**Vaccinia virus OPG068 (Protein OPG068) [P21607]**

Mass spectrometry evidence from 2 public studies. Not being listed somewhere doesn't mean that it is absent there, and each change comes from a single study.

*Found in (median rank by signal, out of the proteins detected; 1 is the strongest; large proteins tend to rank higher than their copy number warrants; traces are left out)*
- HFFF-TERT fibroblasts (Homo sapiens with Vaccinia virus)  rank 950 of 7200 (1 study)

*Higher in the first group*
- vaccinia virus 6 h vs 18 h mock — human HFFF-TERT fibroblasts — 3-fold (n=3)
- vaccinia virus 8 h vs 18 h mock — human HFFF-TERT fibroblasts — 5.8-fold (n=3)
- vaccinia virus 12 h vs 18 h mock — human HFFF-TERT fibroblasts — 9.5-fold (n=3)
- vaccinia virus 18 h vs 18 h mock — human HFFF-TERT fibroblasts — 14-fold (n=3)
- C6L-deleted vs wild-type vaccinia virus infection (12 h) — human HFFF-TERT fibroblasts — 1.3-fold (n=3)
- vvDD-IL15 vaccinia virus infection vs mock — human PANC-1 pancreatic carcinoma cells — 5-fold (n=4)
- vvDD-IL2 vaccinia virus infection vs mock — human PANC-1 pancreatic carcinoma cells — 3.6-fold (n=4)

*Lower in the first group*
- MG132 (from 2 h after infection) vs no MG132, in vaccinia virus infection at 12 h — human HFFF-TERT fibroblasts — 1.9-fold (n=3)